Uracil catabolism protein 2 (URC2), Saccharomyces cerevisiae

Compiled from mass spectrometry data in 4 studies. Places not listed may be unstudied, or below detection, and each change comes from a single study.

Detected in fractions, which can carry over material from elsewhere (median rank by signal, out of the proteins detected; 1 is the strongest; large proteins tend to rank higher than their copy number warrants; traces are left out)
cultured cells, chromatin; no. 770 of 4600 (1 study)

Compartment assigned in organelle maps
nucleus; yeast cells

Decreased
chromatin fraction of alpha-factor G1-arrested Saccharomyces cerevisiae cells | Zeocin vs untreated, in wild-type cells | 1.4-fold (n=3)

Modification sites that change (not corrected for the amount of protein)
S219 phosphorylation (Q04411): Saccharomyces cerevisiae cells grown in synthetic dextrose complete medium | rim15 deletion vs wild type, both treated with rapamycin for 1 h | 5.4-fold lower (n=3)
S219 phosphorylation (Q04411): Saccharomyces cerevisiae cells grown in synthetic dextrose complete medium | rapamycin for 1 h vs untreated, in npr1 deletion cells | 2-fold higher (n=3)
S686 phosphorylation (Q04411): Saccharomyces cerevisiae cells grown in synthetic dextrose complete medium | rapamycin for 1 h vs untreated, in npr1 deletion cells | 3.1-fold higher (n=3)